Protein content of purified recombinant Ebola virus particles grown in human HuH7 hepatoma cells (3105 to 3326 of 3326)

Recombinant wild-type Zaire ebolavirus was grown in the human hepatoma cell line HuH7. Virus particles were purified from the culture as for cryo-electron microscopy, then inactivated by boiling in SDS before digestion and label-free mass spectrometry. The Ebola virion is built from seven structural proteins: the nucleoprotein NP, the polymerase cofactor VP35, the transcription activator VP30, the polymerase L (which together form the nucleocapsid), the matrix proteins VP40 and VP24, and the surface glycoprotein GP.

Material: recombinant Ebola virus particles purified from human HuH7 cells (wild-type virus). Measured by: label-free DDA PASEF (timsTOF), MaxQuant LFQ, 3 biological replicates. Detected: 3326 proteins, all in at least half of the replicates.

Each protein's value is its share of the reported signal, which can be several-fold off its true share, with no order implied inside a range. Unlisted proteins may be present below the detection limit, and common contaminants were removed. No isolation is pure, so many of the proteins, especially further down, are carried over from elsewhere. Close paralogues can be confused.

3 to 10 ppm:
gene	name	known_location
AASDHPPT	L-aminoadipate-semialdehyde dehydrogenase-phosphopantetheinyl transferase	cytoplasm and cytosol
ABCB10	ATP-binding cassette sub-family B member 10, mitochondrial	mitochondrion
ADCY9	Adenylate cyclase type 9	cell membrane
AIDA	Axin interactor, dorsalization-associated protein	
ANAPC5	Anaphase-promoting complex subunit 5	nucleus and cytoplasm
ANKRD13A	Ankyrin repeat domain-containing protein 13A	cell membrane and late endosome
ANKRD28	Serine/threonine-protein phosphatase 6 regulatory ankyrin repeat subunit A	nucleus and nucleoplasm
ANXA1	Annexin A1	nucleus and cytoplasm
AP5Z1	AP-5 complex subunit zeta-1	cytoplasm and nucleus
APPL2	DCC-interacting protein 13-beta	early endosome membrane and nucleus
ARFGEF3	Brefeldin A-inhibited guanine nucleotide-exchange protein 3	cytoplasm and cytoplasmic vesicle
ARFIP2	Arfaptin-2	Golgi
ARG2	Arginase-2, mitochondrial	mitochondrion
ARHGAP18	Rho GTPase-activating protein 18	cytoplasm
ARIH2	E3 ubiquitin-protein ligase ARIH2	nucleus and cytoplasm
ARMC8	Armadillo repeat-containing protein 8	nucleus and cytoplasm
AS3MT	Arsenite methyltransferase	cytoplasm and cytosol
ASS1	Argininosuccinate synthase	cytoplasm and cytosol
ATR	Serine/threonine-protein kinase ATR	nucleus and chromosome
ATRX	Transcriptional regulator ATRX	nucleus and chromosome
BEND3	BEN domain-containing protein 3	nucleus and nucleolus
BLTP3B	Bridge-like lipid transfer protein family member 3B	cytoplasm and cytosol
C3	Complement C3	secreted and cell surface
CCDC22	Coiled-coil domain-containing protein 22	endosome and cytoplasm
CCDC59	Thyroid transcription factor 1-associated protein 26	nucleus
CCS	Copper chaperone for superoxide dismutase	cytoplasm
CD9	CD9 antigen	cell membrane and membrane
CDC42BPB	Serine/threonine-protein kinase MRCK beta	cytoplasm and cell membrane
CDC42EP1	Cdc42 effector protein 1	endomembrane system and cytoplasm
CEBPB	CCAAT/enhancer-binding protein beta	nucleus and cytoplasm
CERT1	Ceramide transfer protein	cytoplasm and Golgi
CHAF1B	Chromatin assembly factor 1 subunit B	nucleus and cytoplasm
CHEK2	Serine/threonine-protein kinase Chk2	nucleus and pml body
CHTOP	Chromatin target of PRMT1 protein	nucleus and nucleolus
CIAPIN1	Anamorsin	cytoplasm and nucleus
CLP1	Polyribonucleotide 5'-hydroxyl-kinase Clp1	nucleus
CMTR1	Cap-specific mRNA (nucleoside-2'-O-)-methyltransferase 1	nucleus
COCH	Cochlin	secreted and extracellular space
COPS5	COP9 signalosome complex subunit 5	cytoplasm and cytosol
CPSF4	Cleavage and polyadenylation specificity factor subunit 4	nucleus
CTU2	Cytoplasmic tRNA 2-thiolation protein 2	cytoplasm
CWC22	Pre-mRNA-splicing factor CWC22 homolog	nucleus
CYCS	Cytochrome c	mitochondrion
DBR1	Lariat debranching enzyme	nucleus
DCAF13	DDB1- and CUL4-associated factor 13	nucleus and nucleolus
DCTN5	Dynactin subunit 5	cytoplasm and cytoskeleton
DDX10	Probable ATP-dependent RNA helicase DDX10	cytoplasm and nucleus
DENND4C	DENN domain-containing protein 4C	cytoplasmic vesicle membrane and cell membrane
DENND5B	DENN domain-containing protein 5B	membrane
DHODH	Dihydroorotate dehydrogenase (quinone), mitochondrial	mitochondrion
DPH5	Diphthine methyl ester synthase	
DPP8	Dipeptidyl peptidase 8	cytoplasm
EED	Polycomb protein EED	nucleus and chromosome
EFL1	Elongation factor-like GTPase 1	
EPHX2	Bifunctional epoxide hydrolase 2	cytoplasm and peroxisome
ERBIN	Erbin	cell junction and hemidesmosome
ERCC2	General transcription and DNA repair factor IIH helicase subunit XPD	nucleus and cytoplasm
ERCC3	General transcription and DNA repair factor IIH helicase/translocase subunit XPB	nucleus
ERCC6L	DNA excision repair protein ERCC-6-like	chromosome and centromere
EXOC6	Exocyst complex component 6	cytoplasm and perinuclear region
EXT1	Exostosin-1	Golgi and endoplasmic reticulum
FAM114A1	Protein NOXP20	cytoplasm
FBXL18	F-box/LRR-repeat protein 18	
FBXO22	F-box only protein 22	cytoplasm and nucleus
FHIP2A	FHF complex subunit HOOK interacting protein 2A	
FNTA	Protein farnesyltransferase/geranylgeranyltransferase type-1 subunit alpha	
FRAS1	Extracellular matrix organizing protein FRAS1	cell membrane
FUCA2	Plasma alpha-L-fucosidase	secreted
GAS2	Growth arrest-specific protein 2	cytoplasm and cytoskeleton
GLA	Alpha-galactosidase A	lysosome
GPSM1	G-protein-signaling modulator 1	cytoplasm and cytosol
GRB14	Growth factor receptor-bound protein 14	cytoplasm and endosome membrane
GSK3A	Glycogen synthase kinase-3 alpha	
GSTCD	Glutathione S-transferase C-terminal domain-containing protein	cytoplasm
HECTD3	E3 ubiquitin-protein ligase HECTD3	cytoplasm and perinuclear region
HIP1R	Huntingtin-interacting protein 1-related protein	cytoplasm and perinuclear region
HMCES	Abasic site processing protein HMCES	chromosome
HNF1A	Hepatocyte nuclear factor 1-alpha	nucleus
HPS3	BLOC-2 complex member HPS3	cytoplasm and cytosol
HSDL1	Inactive hydroxysteroid dehydrogenase-like protein 1	mitochondrion
HTRA3	Serine protease HTRA3	secreted
INTS1	Integrator complex subunit 1	nucleus
INTS11	Integrator complex subunit 11	nucleus and cytoplasm
INTS3	Integrator complex subunit 3	nucleus and cytoplasm
IREB2	Iron-responsive element-binding protein 2	cytoplasm
KATNB1	Katanin p80 WD40 repeat-containing subunit B1	cytoplasm and cytoskeleton
KIDINS220	Kinase D-interacting substrate of 220 kDa	membrane and late endosome
KIF3B	Kinesin-like protein KIF3B	cytoplasm and cytoskeleton
LCMT1	Leucine carboxyl methyltransferase 1	
LIPG	Endothelial lipase	secreted
LRCH1	Leucine-rich repeat and calponin homology domain-containing protein 1	cytoplasm
LRP5	Low-density lipoprotein receptor-related protein 5	membrane and endoplasmic reticulum
MAP2K3	Dual specificity mitogen-activated protein kinase kinase 3	
MAP7D1	MAP7 domain-containing protein 1	cytoplasm and cytoskeleton
MATN3	Matrilin-3	secreted
MCMBP	Mini-chromosome maintenance complex-binding protein	nucleus
MDK	Midkine	secreted
METTL3	N(6)-adenosine-methyltransferase catalytic subunit METTL3	nucleus and cytoplasm
MEX3A	RNA-binding protein MEX3A	cytoplasm and nucleus
MGAT2	Alpha-1,6-mannosyl-glycoprotein 2-beta-N-acetylglucosaminyltransferase	Golgi
MIB1	E3 ubiquitin-protein ligase MIB1	cytoplasm and cytoskeleton
MKRN2	E3 ubiquitin-protein ligase makorin-2	cytoplasm and nucleus
MPG	DNA-3-methyladenine glycosylase	cytoplasm and mitochondrion
MPP2	MAGUK p55 subfamily member 2	cytoplasm and cytoskeleton
MRI1	Methylthioribose-1-phosphate isomerase	nucleus and cytoplasm
MRPL14	Large ribosomal subunit protein uL14m	mitochondrion
MRPS34	Small ribosomal subunit protein mS34	mitochondrion
MSTO1	Protein misato homolog 1	mitochondrion and cytoplasm
MTA1	Metastasis-associated protein MTA1	nucleus and cytoplasm
N4BP2	NEDD4-binding protein 2	cytoplasm
NAA16	N-alpha-acetyltransferase 16, NatA auxiliary subunit	
NAA30	N-alpha-acetyltransferase 30	cytoplasm and nucleus
NBEAL1	Neurobeachin-like protein 1	
NGDN	Neuroguidin	nucleus and nucleolus
NHERF2	Na(+)/H(+) exchange regulatory cofactor NHE-RF2	endomembrane system and nucleus
NHLRC2	NHL repeat-containing protein 2	cytoplasm and cytosol
NID2	Nidogen-2	secreted and extracellular space
NME7	Nucleoside diphosphate kinase homolog 7	cytoplasm and cytoskeleton
NSUN5	28S rRNA (cytosine-C(5))-methyltransferase	nucleus and nucleolus
NUDCD1	NudC domain-containing protein 1	cytoplasm and nucleus
NUDT5	ADP-sugar pyrophosphatase	nucleus
OCIAD1	OCIA domain-containing protein 1	endosome
ORC2	Origin recognition complex subunit 2	nucleus
OSBPL2	Oxysterol-binding protein-related protein 2	cytoplasm and cytosol
PAAF1	Proteasomal ATPase-associated factor 1	
PALS1	Protein PALS1	Golgi and cell membrane
PAN2	PAN2-PAN3 deadenylation complex catalytic subunit PAN2	cytoplasm and p-body
PARVB	Beta-parvin	cell junction and focal adhesion
PCDHB8/PCDHB7/PCDHB4/…	Protocadherin beta-8	cell membrane
PCSK6	Proprotein convertase subtilisin/kexin type 6	secreted and endoplasmic reticulum
PDPK1/PDPK2P	3-phosphoinositide-dependent protein kinase 1	cytoplasm and nucleus
PDPR	Pyruvate dehydrogenase phosphatase regulatory subunit, mitochondrial	mitochondrion
PEX5	Peroxisomal targeting signal 1 receptor	cytoplasm and cytosol
PHKG2	Phosphorylase b kinase gamma catalytic chain, liver/testis isoform	
PHLDB2	Pleckstrin homology-like domain family B member 2	cytoplasm and cell cortex
PIK3R2	Phosphatidylinositol 3-kinase regulatory subunit beta	
PLCB1	1-phosphatidylinositol 4,5-bisphosphate phosphodiesterase beta-1	nucleus and cytoplasm
POLR3C	DNA-directed RNA polymerase III subunit RPC3	nucleus
PPIL2	RING-type E3 ubiquitin-protein ligase PPIL2	nucleus
PPME1	Protein phosphatase methylesterase 1	
PPP2R2D	Serine/threonine-protein phosphatase 2A 55 kDa regulatory subunit B delta isoform	cytoplasm
PPP3CA/PPP3CB	Protein phosphatase 3 catalytic subunit alpha	cytoplasm and cell membrane
PRIM1	DNA primase small subunit	
PRIM2	DNA primase large subunit	
PRRC2B	Protein PRRC2B	
PTGR2	Prostaglandin reductase 2	cytoplasm
PTPRM	Receptor-type tyrosine-protein phosphatase mu	cell membrane
PUM2	Pumilio homolog 2	cytoplasm and cytoplasmic granule
QRICH1	Transcriptional regulator QRICH1	nucleus and cytoplasm
RAB28	Ras-related protein Rab-28	cell membrane and cytoplasm
RABGGTA	Geranylgeranyl transferase type-2 subunit alpha	
RABL6	Rab-like protein 6	cytoplasm and nucleus
RAC3	Ras-related C3 botulinum toxin substrate 3	cytoplasm and endomembrane system
RAPH1	Ras-associated and pleckstrin homology domains-containing protein 1	cell membrane and cell projection
RAVER1	Ribonucleoprotein PTB-binding 1	nucleus and cytoplasm
RBPJ	Recombining binding protein suppressor of hairless	nucleus and cytoplasm
REXO4	RNA exonuclease 4	nucleus and nucleolus
RIPK1	Receptor-interacting serine/threonine-protein kinase 1	cytoplasm and cell membrane
RPP30	Ribonuclease P protein subunit p30	nucleus and nucleolus
RPRD1A	Regulation of nuclear pre-mRNA domain-containing protein 1A	nucleus
RPRD2	Regulation of nuclear pre-mRNA domain-containing protein 2	
RSBN1	Lysine-specific demethylase 9	nucleus
RSPRY1	RING finger and SPRY domain-containing protein 1	secreted
SCFD2	Sec1 family domain-containing protein 2	
SCLY	Selenocysteine lyase	cytoplasm and cytosol
SCML2	Sex comb on midleg-like protein 2	nucleus
SEC24B	Protein transport protein Sec24B	cytoplasmic vesicle and copii-coated vesicle membrane
SEPTIN8	Septin-8	cytoplasm and cytoskeleton
SETD3	Actin-histidine N-methyltransferase	cytoplasm and nucleus
SETD7	Histone-lysine N-methyltransferase SETD7	nucleus and chromosome
SIK3	Serine/threonine-protein kinase SIK3	cytoplasm
SLC19A1	Reduced folate transporter	cell membrane and apical cell membrane
SLC4A1AP	Kanadaptin	nucleus and cytoplasm
SNX7	Sorting nexin-7	early endosome membrane
SPATA2	Spermatogenesis-associated protein 2	cytoplasm and nucleus
STAG2	Cohesin subunit SA-2	nucleus and chromosome
STK3	Serine/threonine-protein kinase 3	cytoplasm and nucleus
STK38L	Serine/threonine-protein kinase 38-like	cytoplasm and cytoskeleton
SUPV3L1	ATP-dependent RNA helicase SUPV3L1, mitochondrial	nucleus and mitochondrion
SYNJ2BP	Synaptojanin-2-binding protein	mitochondrion
TANK	TRAF family member-associated NF-kappa-B activator	cytoplasm
TBC1D10B	TBC1 domain family member 10B	cytoplasm and cell membrane
TBC1D8B	TBC1 domain family member 8B	cytoplasm and cytosol
TBC1D9B	TBC1 domain family member 9B	membrane
TEX264	Testis-expressed protein 264	endoplasmic reticulum and cytoplasmic vesicle
TFB2M	Dimethyladenosine transferase 2, mitochondrial	mitochondrion
TKFC	Triokinase/FMN cyclase	
TNPO2	Transportin-2	cytoplasm and nucleus
TPX2	Targeting protein for Xklp2	nucleus and cytoplasm
TRAFD1	TRAF-type zinc finger domain-containing protein 1	
TRMT1	tRNA (guanine(26)-N(2))-dimethyltransferase	mitochondrion and nucleus
TRMT6	tRNA (adenine(58)-N(1))-methyltransferase non-catalytic subunit TRM6	nucleus
TRNT1	CCA tRNA nucleotidyltransferase 1, mitochondrial	mitochondrion and cytoplasm
TSEN2	tRNA-splicing endonuclease subunit Sen2	nucleus and nucleolus
TTC28	Tetratricopeptide repeat protein 28	cytoplasm and cytoskeleton
TTC5	Tetratricopeptide repeat protein 5	nucleus and cytoplasm
TTI2	TELO2-interacting protein 2	
UAP1L1	UDP-N-acetylhexosamine pyrophosphorylase-like protein 1	
UBA3	NEDD8-activating enzyme E1 catalytic subunit	
UBQLN2	Ubiquilin-2	cytoplasm and nucleus
USP16	Ubiquitin carboxyl-terminal hydrolase 16	nucleus and cytoplasm
USP48	Ubiquitin carboxyl-terminal hydrolase 48	cytoplasm and nucleus
USP8	Ubiquitin carboxyl-terminal hydrolase 8	cytoplasm and nucleus
VCAN	Versican core protein	secreted and extracellular space
VCPIP1	Deubiquitinating protein VCPIP1	nucleus and cytoplasm
VPS13C	Intermembrane lipid transfer protein VPS13C	mitochondrion and lipid droplet
VPS26B	Vacuolar protein sorting-associated protein 26B	cytoplasm and membrane
VPS41	Vacuolar protein sorting-associated protein 41 homolog	endosome membrane and late endosome membrane
WASHC2A/WASHC2C	WASH complex subunit 2A	early endosome membrane and cell membrane
WDR55	WD repeat-containing protein 55	nucleus and nucleolus
WDR81	WD repeat-containing protein 81	early endosome membrane and late endosome membrane
ZC3HC1	Zinc finger C3HC-type protein 1	nucleus
ZMYND8	MYND-type zinc finger-containing chromatin reader ZMYND8	nucleus and chromosome
ZNF622	Cytoplasmic 60S subunit biogenesis factor ZNF622	cytoplasm and nucleus

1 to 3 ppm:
gene_name	protein	known_location
CRLF3	Cytokine receptor-like factor 3	cytoplasm
DMXL2	DmX-like protein 2	cytoplasmic vesicle and secretory vesicle
INPPL1	Phosphatidylinositol 3,4,5-trisphosphate 5-phosphatase 2	cytoplasm and cytosol
MARCHF7	E3 ubiquitin-protein ligase MARCHF7	cytoplasm
PAPOLA	Poly(A) polymerase alpha	cytoplasm and nucleus
TSC2	Tuberin	lysosome and cytoplasm
USP11	Ubiquitin carboxyl-terminal hydrolase 11	nucleus and cytoplasm
USP34	Ubiquitin carboxyl-terminal hydrolase 34	